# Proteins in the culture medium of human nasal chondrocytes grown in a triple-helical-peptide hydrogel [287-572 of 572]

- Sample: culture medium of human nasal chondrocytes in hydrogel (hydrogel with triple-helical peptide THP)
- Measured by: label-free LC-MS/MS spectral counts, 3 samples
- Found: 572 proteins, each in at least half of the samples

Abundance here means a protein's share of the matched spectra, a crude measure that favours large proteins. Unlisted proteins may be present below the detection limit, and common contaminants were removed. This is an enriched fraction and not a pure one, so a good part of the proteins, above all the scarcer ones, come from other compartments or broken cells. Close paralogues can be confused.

gene_name	name	amount (%)	detected_in	annotated_in
C4A	Complement C4-A	0.068	2/3	secreted and synapse
OAF	Out at first protein homolog	0.068	3/3	
CCDC80	Coiled-coil domain-containing protein 80	0.068	3/3	secreted and extracellular space
PCDHGC3	Protocadherin gamma-C3	0.067	2/3	cell membrane
SERPING1	Plasma protease C1 inhibitor	0.067	2/3	secreted
SEMA3B	Semaphorin-3B	0.067	2/3	secreted and endoplasmic reticulum
DAG1	Dystroglycan 1	0.067	2/3	secreted and extracellular space
sp[29]		0.066	3/3	
G6PD	Glucose-6-phosphate 1-dehydrogenase	0.066	3/3	cytoplasm and cytosol
GSTO1	Glutathione S-transferase omega-1	0.066	3/3	cytoplasm and cytosol
CPQ	Carboxypeptidase Q	0.066	2/3	endoplasmic reticulum and Golgi
HSPA4	Heat shock 70 kDa protein 4	0.066	2/3	cytoplasm
AGT	Angiotensinogen	0.066	2/3	secreted
TGFB2	Transforming growth factor beta-2 proprotein	0.065	2/3	secreted and extracellular space
SOD1	Superoxide dismutase [Cu-Zn]	0.065	3/3	cytoplasm and nucleus
CAPZA1	F-actin-capping protein subunit alpha-1	0.065	3/3	cytoplasm and cytoskeleton
TUBB2A	Tubulin beta-2A chain	0.065	2/3	cytoplasm and cytoskeleton
SPOCK1	Testican-1	0.065	2/3	secreted and extracellular space
SRPX2	Sushi repeat-containing protein SRPX2	0.065	2/3	secreted and cytoplasm
CANT1	Soluble calcium-activated nucleotidase 1	0.064	2/3	endoplasmic reticulum and Golgi
HAPLN3	Hyaluronan and proteoglycan link protein 3	0.064	2/3	secreted and extracellular space
SDC2	Syndecan-2	0.064	2/3	membrane
TXN	Thioredoxin	0.064	3/3	nucleus and cytoplasm
CALD1	Caldesmon	0.063	3/3	cytoplasm and cytoskeleton
CCT8	T-complex protein 1 subunit theta	0.063	2/3	cytoplasm and cytoskeleton
TAGLN2	Transgelin-2	0.062	3/3	
ULBP2	UL16-binding protein 2	0.061	2/3	cell membrane and endoplasmic reticulum
AKR1B1	Aldo-keto reductase family 1 member B1	0.06	3/3	cytoplasm
GFPT1	Glutamine--fructose-6-phosphate aminotransferase [isomerizing] 1	0.059	3/3	
RPS16	Small ribosomal subunit protein uS9	0.059	2/3	cytoplasm and nucleus
RAB7A	Ras-related protein Rab-7a	0.059	2/3	cytoplasmic vesicle and phagosome membrane
STMN1	Stathmin	0.058	2/3	cytoplasm and cytoskeleton
FUCA2	Plasma alpha-L-fucosidase	0.058	2/3	secreted
S100A10	Protein S100-A10	0.058	3/3	
MDH2	Malate dehydrogenase, mitochondrial	0.057	2/3	mitochondrion
COL9A3	Collagen alpha-3(IX) chain	0.057	2/3	secreted and extracellular space
ACTR3	Actin-related protein 3	0.057	2/3	cytoplasm and cytoskeleton
SIL1	Nucleotide exchange factor SIL1	0.056	2/3	endoplasmic reticulum
FBLN7	Fibulin-7	0.056	2/3	secreted and extracellular space
ITIH6	Inter-alpha-trypsin inhibitor heavy chain H6	0.056	2/3	secreted
HLA-A	HLA class I histocompatibility antigen, A alpha chain	0.056	3/3	cell membrane and endoplasmic reticulum
BTD	Biotinidase	0.055	2/3	secreted and extracellular space
CTHRC1	Collagen triple helix repeat-containing protein 1	0.055	2/3	secreted and extracellular space
RAB1A	Ras-related protein Rab-1A	0.055	3/3	Golgi and endoplasmic reticulum
H3C1	Histone H3.1	0.055	3/3	nucleus and chromosome
TUBB4B	Tubulin beta-4B chain	0.055	3/3	cytoplasm and cytoskeleton
NT5E	5'-nucleotidase	0.055	3/3	cell membrane
PRDX5	Peroxiredoxin-5, mitochondrial	0.054	3/3	mitochondrion and cytoplasm
VPS26A	Vacuolar protein sorting-associated protein 26A	0.054	3/3	cytoplasm and endosome membrane
HNRNPK	Heterogeneous nuclear ribonucleoprotein K	0.054	2/3	cytoplasm and nucleus
SPTBN1	Spectrin beta chain, non-erythrocytic 1	0.053	3/3	cytoplasm and cytoskeleton
MRC2	C-type mannose receptor 2	0.052	2/3	membrane
CCN2	CCN family member 2	0.052	2/3	secreted and extracellular space
INS	Insulin	0.051	3/3	secreted
APEX1	DNA repair nuclease/redox regulator APEX1	0.051	3/3	nucleus and nucleolus
STIP1	Stress-induced-phosphoprotein 1	0.051	3/3	cytoplasm and nucleus
CLEC3A	C-type lectin domain family 3 member A	0.05	3/3	secreted
PXYLP1	2-phosphoxylose phosphatase 1	0.05	2/3	Golgi
SFN	14-3-3 protein sigma	0.05	3/3	cytoplasm and nucleus
CBR1	Carbonyl reductase [NADPH] 1	0.05	3/3	cytoplasm
COPA	Coatomer subunit alpha	0.05	2/3	cytoplasm and Golgi
USP14	Ubiquitin carboxyl-terminal hydrolase 14	0.049	3/3	cytoplasm and cell membrane
LTA4H	Leukotriene A-4 hydrolase	0.049	3/3	cytoplasm
TXNRD1	Thioredoxin reductase 1, cytoplasmic	0.049	3/3	cytoplasm and nucleus
ANPEP	Aminopeptidase N	0.049	2/3	cell membrane
TGOLN2	Trans-Golgi network integral membrane protein 2	0.048	2/3	cell membrane and Golgi
CHST14	Carbohydrate sulfotransferase 14	0.048	2/3	Golgi
COL9A2	Collagen alpha-2(IX) chain	0.048	2/3	secreted and extracellular space
S100A11	Protein S100-A11	0.048	3/3	cytoplasm and nucleus
PSMA1	Proteasome subunit alpha type-1	0.048	3/3	cytoplasm and nucleus
HLA-B	HLA class I histocompatibility antigen, B alpha chain	0.047	3/3	cell membrane and endoplasmic reticulum
GCNT1	Beta-1,3-galactosyl-O-glycosyl-glycoprotein beta-1,6-N-acetylglucosaminyltransferase	0.047	2/3	Golgi
C1QTNF3	Complement C1q tumor necrosis factor-related protein 3	0.047	2/3	secreted
FURIN	Furin	0.047	2/3	Golgi and cell membrane
PSAT1	Phosphoserine aminotransferase	0.047	2/3	
PSMA6	Proteasome subunit alpha type-6	0.047	2/3	cytoplasm and nucleus
PSMB6	Proteasome subunit beta type-6	0.047	2/3	cytoplasm and nucleus
SKP1	S-phase kinase-associated protein 1	0.046	3/3	
PTX3	Pentraxin-related protein PTX3	0.045	2/3	secreted
GPX3	Glutathione peroxidase 3	0.045	2/3	secreted
EIF2S2	Eukaryotic translation initiation factor 2 subunit 2	0.045	2/3	cytoplasm and cytosol
GNAI2	Guanine nucleotide-binding protein G(i) subunit alpha-2	0.045	2/3	cytoplasm and cytoskeleton
TPT1	Translationally-controlled tumor protein	0.044	3/3	cytoplasm
IGFBP5	Insulin-like growth factor-binding protein 5	0.044	2/3	secreted and cytoplasm
ENPP1	Ectonucleotide pyrophosphatase/phosphodiesterase family member 1	0.044	2/3	cell membrane and basolateral cell membrane
GALNT1	Polypeptide N-acetylgalactosaminyltransferase 1	0.044	2/3	Golgi and secreted
ERAP1	Endoplasmic reticulum aminopeptidase 1	0.044	2/3	endoplasmic reticulum
sp[2]		0.043	3/3	
S100A6	Protein S100-A6	0.043	3/3	nucleus and cytoplasm
sp[5]		0.042	2/3	
GALNT10	Polypeptide N-acetylgalactosaminyltransferase 10	0.042	2/3	Golgi
PIGR	Polymeric immunoglobulin receptor	0.042	2/3	cell membrane and secreted
RPS19	Small ribosomal subunit protein eS19	0.042	2/3	cytoplasm and nucleus
RPS6	Small ribosomal subunit protein eS6	0.042	2/3	cytoplasm and nucleus
RACK1	Small ribosomal subunit protein RACK1	0.042	2/3	cell membrane and cytoplasm
LMNB1	Lamin-B1	0.041	2/3	nucleus
AK1	Adenylate kinase isoenzyme 1	0.041	3/3	cytoplasm
PSMA3	Proteasome subunit alpha type-3	0.041	3/3	cytoplasm and nucleus
CTSB	Cathepsin B	0.041	3/3	lysosome and melanosome
PLTP	Phospholipid transfer protein	0.04	2/3	secreted and nucleus
STC2	Stanniocalcin-2	0.04	2/3	secreted
EIF4B	Eukaryotic translation initiation factor 4B	0.04	2/3	
COTL1	Coactosin-like protein	0.04	2/3	cytoplasm and cytoskeleton
LGALS3BP	Galectin-3-binding protein	0.04	2/3	secreted and extracellular space
UBE2N	Ubiquitin-conjugating enzyme E2 N	0.04	2/3	nucleus and cytoplasm
SIAE	Sialate O-acetylesterase	0.04	2/3	lysosome and cytoplasm
LMAN2	Vesicular integral-membrane protein VIP36	0.04	2/3	endoplasmic reticulum and Golgi
CCT5	T-complex protein 1 subunit epsilon	0.04	2/3	cytoplasm and cytoskeleton
PSMA7	Proteasome subunit alpha type-7	0.04	2/3	cytoplasm and nucleus
MVP	Major vault protein	0.04	2/3	cytoplasm and nucleus
SDCBP	Syntenin-1	0.039	3/3	cell junction and focal adhesion
BSG	Basigin	0.039	3/3	melanosome and cell membrane
GOT1	Aspartate aminotransferase, cytoplasmic	0.039	3/3	cytoplasm
GM2A	Ganglioside GM2 activator	0.039	3/3	lysosome
HMGN1	Non-histone chromosomal protein HMG-14	0.039	3/3	nucleus and cytoplasm
UBE2V1	Ubiquitin-conjugating enzyme E2 variant 1	0.039	3/3	nucleus
FAT1	Protocadherin Fat 1	0.039	2/3	cell membrane and nucleus
NPC2	NPC intracellular cholesterol transporter 2	0.039	2/3	secreted and endoplasmic reticulum
TGFB1	Transforming growth factor beta-1 proprotein	0.039	2/3	secreted and extracellular space
TAGLN	Transgelin	0.038	2/3	cytoplasm
CRIP2	Cysteine-rich protein 2	0.038	3/3	
P4HA1	Prolyl 4-hydroxylase subunit alpha-1	0.038	3/3	endoplasmic reticulum
sp[31]		0.038	3/3	
PGD	6-phosphogluconate dehydrogenase, decarboxylating	0.038	2/3	cytoplasm
PDCD6IP	Programmed cell death 6-interacting protein	0.037	2/3	cytoplasm and cytosol
PVR	Poliovirus receptor	0.037	2/3	cell membrane and secreted
PLXDC2	Plexin domain-containing protein 2	0.037	2/3	membrane
IGFBP6	Insulin-like growth factor-binding protein 6	0.037	2/3	secreted
CTSZ	Cathepsin Z	0.037	2/3	lysosome
PEPD	Xaa-Pro dipeptidase	0.037	2/3	
YWHAH	14-3-3 protein eta	0.037	2/3	
SFRP2	Secreted frizzled-related protein 2	0.037	2/3	secreted
S100A1	Protein S100-A1	0.036	3/3	cytoplasm and sarcoplasmic reticulum
USP5	Ubiquitin carboxyl-terminal hydrolase 5	0.036	3/3	cytoplasm and stress granule
PTMA	Prothymosin alpha	0.036	3/3	nucleus
ME1	NADP-dependent malic enzyme	0.036	3/3	cytoplasm
TUBB3	Tubulin beta-3 chain	0.036	3/3	cytoplasm and cytoskeleton
ARCN1	Coatomer subunit delta	0.036	3/3	cytoplasm and Golgi
DNAJC3	DnaJ homolog subfamily C member 3	0.035	2/3	endoplasmic reticulum
PGM3	Phosphoacetylglucosamine mutase	0.035	2/3	
PPIC	Peptidyl-prolyl cis-trans isomerase C	0.035	2/3	cytoplasm
ALDH7A1	Alpha-aminoadipic semialdehyde dehydrogenase	0.035	2/3	cytoplasm and cytosol
GGCT	Gamma-glutamylcyclotransferase	0.035	2/3	
KPNB1	Importin subunit beta-1	0.035	2/3	cytoplasm and nucleus
PSMA4	Proteasome subunit alpha type-4	0.035	2/3	cytoplasm and nucleus
ITGB1	Integrin beta-1	0.034	3/3	cell membrane and cell projection
GSS	Glutathione synthetase	0.034	2/3	
DDX3X	ATP-dependent RNA helicase DDX3X	0.033	2/3	cell membrane and nucleus
ATP2B4	Plasma membrane calcium-transporting ATPase 4	0.033	2/3	cell membrane and cell projection
RCN1	Reticulocalbin-1	0.033	2/3	endoplasmic reticulum
TXNDC5	Thioredoxin domain-containing protein 5	0.033	2/3	endoplasmic reticulum
CHID1	Chitinase domain-containing protein 1	0.032	2/3	secreted and lysosome
ITGA5	Integrin alpha-5	0.032	2/3	cell membrane and cell junction
LOX	Protein-lysine 6-oxidase	0.032	2/3	secreted and extracellular space
PRCP	Lysosomal Pro-X carboxypeptidase	0.032	2/3	lysosome
CD248	Endosialin	0.032	2/3	membrane
B3GNT9	UDP-GlcNAc:betaGal beta-1,3-N-acetylglucosaminyltransferase 9	0.032	2/3	Golgi
DPYSL3	Dihydropyrimidinase-related protein 3	0.031	3/3	cytoplasm and cell projection
CST6	Cystatin-M	0.031	3/3	secreted
PAPSS1	Bifunctional 3'-phosphoadenosine 5'-phosphosulfate synthase 1	0.031	3/3	
MIF	Macrophage migration inhibitory factor	0.031	3/3	secreted and cytoplasm
CMPK1	UMP-CMP kinase	0.031	3/3	nucleus and cytoplasm
EEF1B2	Elongation factor 1-beta	0.031	3/3	
SH3BGRL3	SH3 domain-binding glutamic acid-rich-like protein 3	0.031	3/3	cytoplasm and cytosol
ALDH9A1	4-trimethylaminobutyraldehyde dehydrogenase	0.031	3/3	cytoplasm and cytosol
OTUB1	Ubiquitin thioesterase OTUB1	0.03	2/3	cytoplasm
CHRDL2	Chordin-like protein 2	0.03	2/3	secreted and cytoplasm
SDK2	Protein sidekick-2	0.03	2/3	cell membrane and synapse
PTPRK	Receptor-type tyrosine-protein phosphatase kappa	0.03	2/3	cell junction and adherens junction
PTPRS	Receptor-type tyrosine-protein phosphatase S	0.03	2/3	cell membrane and cell projection
PCBP2	Poly(rC)-binding protein 2	0.03	2/3	nucleus and cytoplasm
HYOU1	Hypoxia up-regulated protein 1	0.03	2/3	endoplasmic reticulum
RPLP2	Large ribosomal subunit protein P2	0.03	2/3	
GOT2	Aspartate aminotransferase, mitochondrial	0.03	2/3	mitochondrion and cell membrane
RPLP0	Large ribosomal subunit protein uL10	0.03	2/3	nucleus and cytoplasm
RPS18	Small ribosomal subunit protein uS13	0.03	2/3	cytoplasm
RPL11	Large ribosomal subunit protein uL5	0.03	2/3	nucleus and nucleolus
S100A4	Protein S100-A4	0.03	2/3	secreted and nucleus
RPL15	Large ribosomal subunit protein eL15	0.03	2/3	cytoplasm
COPG1	Coatomer subunit gamma-1	0.03	2/3	cytoplasm and Golgi
H1-4	Histone H1.4	0.03	2/3	nucleus and chromosome
SCRG1	Scrapie-responsive protein 1	0.029	2/3	secreted
CTSL	Procathepsin L	0.029	2/3	lysosome and apical cell membrane
ADH5	Alcohol dehydrogenase class-3	0.029	2/3	cytoplasm
CRTAP	Cartilage-associated protein	0.028	2/3	secreted and extracellular space
PSMD3	26S proteasome non-ATPase regulatory subunit 3	0.028	2/3	
CCT3	T-complex protein 1 subunit gamma	0.028	2/3	cytoplasm
CCT7	T-complex protein 1 subunit eta	0.028	2/3	cytoplasm
LRRFIP1	Leucine-rich repeat flightless-interacting protein 1	0.028	2/3	nucleus and cytoplasm
ASS1	Argininosuccinate synthase	0.028	2/3	cytoplasm and cytosol
GRN	Progranulin	0.027	2/3	secreted and lysosome
GAA	Lysosomal alpha-glucosidase	0.027	2/3	lysosome
MEGF8	Multiple epidermal growth factor-like domains protein 8	0.027	2/3	membrane
EXT2	Exostosin-2	0.027	2/3	Golgi and endoplasmic reticulum
ENG	Endoglin	0.027	2/3	cell membrane
MYDGF	Myeloid-derived growth factor	0.027	2/3	secreted and endoplasmic reticulum
COL27A1	Collagen alpha-1(XXVII) chain	0.027	2/3	secreted and extracellular space
HSPA13	Heat shock 70 kDa protein 13	0.027	2/3	microsome and endoplasmic reticulum
EPN1	Epsin-1	0.026	3/3	cytoplasm and cell membrane
MTPN	Myotrophin	0.026	3/3	cytoplasm and nucleus
ABCB6	ATP-binding cassette sub-family B member 6	0.026	3/3	cell membrane and mitochondrion
EIF5A	Eukaryotic translation initiation factor 5A-1	0.026	3/3	cytoplasm and nucleus
S100P	Protein S100-P	0.026	3/3	nucleus and cytoplasm
PFN2	Profilin-2	0.026	3/3	cytoplasm and cytoskeleton
HDGF	Hepatoma-derived growth factor	0.026	3/3	nucleus and cytoplasm
SEC23A	Protein transport protein Sec23A	0.026	3/3	cytoplasmic vesicle and copii-coated vesicle membrane
TIMP3	Metalloproteinase inhibitor 3	0.026	3/3	secreted and extracellular space
S100A16	Protein S100-A16	0.026	3/3	nucleus and nucleolus
GNB2	Guanine nucleotide-binding protein G(I)/G(S)/G(T) subunit beta-2	0.026	3/3	cytoplasm and perinuclear region
CTTN	Src substrate cortactin	0.026	3/3	cytoplasm and cytoskeleton
ARPC4	Actin-related protein 2/3 complex subunit 4	0.026	3/3	cytoplasm and cytoskeleton
PLD3	5'-3' exonuclease PLD3	0.026	3/3	endoplasmic reticulum and lysosome
EIF3H	Eukaryotic translation initiation factor 3 subunit H	0.026	3/3	cytoplasm
FKBP1A	Peptidyl-prolyl cis-trans isomerase FKBP1A	0.026	3/3	cytoplasm and cytosol
FUT11	GDP-fucose protein O-fucosyltransferase 4	0.024	2/3	endoplasmic reticulum
MAN1B1	Endoplasmic reticulum mannosyl-oligosaccharide 1,2-alpha-mannosidase	0.024	2/3	endoplasmic reticulum
NRP1	Neuropilin-1	0.024	2/3	secreted and mitochondrion
GBA1	Lysosomal acid glucosylceramidase	0.024	2/3	lysosome
SCRN1	Secernin-1	0.024	2/3	cytoplasm
ADK	Adenosine kinase	0.024	2/3	nucleus and cytoplasm
GNS	N-acetylglucosamine-6-sulfatase	0.024	2/3	lysosome
AXL	Tyrosine-protein kinase receptor UFO	0.024	2/3	cell membrane
SEMA3C	Semaphorin-3C	0.024	2/3	secreted
NAGLU	Alpha-N-acetylglucosaminidase	0.024	2/3	lysosome
CSF1	Macrophage colony-stimulating factor 1	0.024	2/3	cell membrane and secreted
PRDX4	Peroxiredoxin-4	0.024	2/3	cytoplasm and endoplasmic reticulum
DYNC1I2	Cytoplasmic dynein 1 intermediate chain 2	0.024	2/3	cytoplasm and cytoskeleton
ROBO1	Roundabout homolog 1	0.024	2/3	cell membrane and cell projection
TUBA4A	Tubulin alpha-4A chain	0.023	2/3	cytoplasm and cytoskeleton
BLMH	Bleomycin hydrolase	0.023	2/3	cytoplasm and cytoplasmic granule
ACTR2	Actin-related protein 2	0.023	2/3	cytoplasm and cytoskeleton
ATIC	Bifunctional purine biosynthesis protein ATIC	0.023	2/3	cytoplasm and cytosol
COPB2	Coatomer subunit beta'	0.023	2/3	cytoplasm and cytosol
CCT2	T-complex protein 1 subunit beta	0.023	2/3	cytoplasm
PPP2R1A	Serine/threonine-protein phosphatase 2A 65 kDa regulatory subunit A alpha isoform	0.023	2/3	cytoplasm and nucleus
EPRS1	Bifunctional glutamate/proline--tRNA ligase	0.023	2/3	cytoplasm and cytosol
PAICS	Bifunctional phosphoribosylaminoimidazole carboxylase/phosphoribosylaminoimidazole succinocarboxamide synthetase	0.023	2/3	
ARPC3	Actin-related protein 2/3 complex subunit 3	0.023	2/3	cytoplasm and cytoskeleton
PTMS	Parathymosin	0.023	2/3	
MYL12B	Myosin regulatory light chain 12B	0.023	2/3	
PSMA5	Proteasome subunit alpha type-5	0.023	2/3	cytoplasm and nucleus
DDAH2	Putative hydrolase DDAH2	0.022	2/3	cytoplasm and mitochondrion
B4GAT1	Beta-1,4-glucuronyltransferase 1	0.022	2/3	Golgi
PAMR1	Inactive serine protease PAMR1	0.022	2/3	secreted
CHSY3	Chondroitin sulfate synthase 3	0.022	2/3	Golgi
MAN1A1	Mannosyl-oligosaccharide 1,2-alpha-mannosidase IA	0.022	2/3	Golgi
B4GALT7	Beta-1,4-galactosyltransferase 7	0.022	2/3	Golgi
WARS1	Tryptophan--tRNA ligase, cytoplasmic	0.022	2/3	cytoplasm
NFASC	Neurofascin	0.022	2/3	cell membrane and cell junction
RARRES1	Retinoic acid receptor responder protein 1	0.022	2/3	membrane and secreted
PTPRF	Receptor-type tyrosine-protein phosphatase F	0.022	2/3	membrane
NSFL1C	NSFL1 cofactor p47	0.022	2/3	nucleus and Golgi
FBN2	Fibrillin-2	0.022	2/3	secreted and extracellular space
LGMN	Legumain	0.022	2/3	lysosome
IDI1	Isopentenyl-diphosphate Delta-isomerase 1	0.022	2/3	peroxisome
CLEC3B	Tetranectin	0.022	2/3	secreted
FBLN2	Fibulin-2	0.022	2/3	secreted and extracellular space
SIRPA	Tyrosine-protein phosphatase non-receptor type substrate 1	0.022	2/3	membrane
EXTL2	Exostosin-like 2	0.018	2/3	endoplasmic reticulum and secreted
OS9	Protein OS-9	0.018	2/3	endoplasmic reticulum
LOXL1	Lysyl oxidase homolog 1	0.018	2/3	secreted and extracellular space
MXRA8	Matrix remodeling-associated protein 8	0.018	2/3	cell membrane and cell junction
SAA4	Serum amyloid A-4 protein	0.018	2/3	secreted
EFNA1	Ephrin-A1	0.018	2/3	cell membrane and secreted
ALDOC	Fructose-bisphosphate aldolase C	0.018	2/3	
TNFAIP6	Tumor necrosis factor-inducible gene 6 protein	0.018	2/3	secreted
MANBA	Beta-mannosidase	0.018	2/3	lysosome
NECTIN2	Nectin-2	0.018	2/3	cell membrane
PLIN3	Perilipin-3	0.018	2/3	lipid droplet and endosome membrane
TIMP4	Metalloproteinase inhibitor 4	0.018	2/3	secreted
C1RL	Complement C1r subcomponent-like protein	0.018	2/3	secreted
CTBS	Di-N-acetylchitobiase	0.018	2/3	lysosome
HHIPL1	HHIP-like protein 1	0.018	2/3	secreted
MINPP1	Multiple inositol polyphosphate phosphatase 1	0.018	2/3	endoplasmic reticulum and secreted
TIPRL	TIP41-like protein	0.018	2/3	cytoplasm
DNASE2	Deoxyribonuclease-2-alpha	0.018	2/3	lysosome
TWSG1	Twisted gastrulation protein homolog 1	0.018	2/3	secreted
BOC	Brother of CDO	0.018	2/3	cell membrane
HEBP2	Heme-binding protein 2	0.018	2/3	cytoplasm and mitochondrion
FBXO2	F-box only protein 2	0.018	2/3	cytoplasm and microsome membrane
CAD	Multifunctional protein CAD	0.018	2/3	cytoplasm and nucleus
TBCB	Tubulin-folding cofactor B	0.018	2/3	cytoplasm and cytoskeleton
PTPA	Serine/threonine-protein phosphatase 2A activator	0.018	2/3	cytoplasm and nucleus
HMGCS1	Hydroxymethylglutaryl-CoA synthase, cytoplasmic	0.018	2/3	cytoplasm
ADAM9	Disintegrin and metalloproteinase domain-containing protein 9	0.018	2/3	cell membrane and secreted
PSAP	Prosaposin	0.018	2/3	lysosome and secreted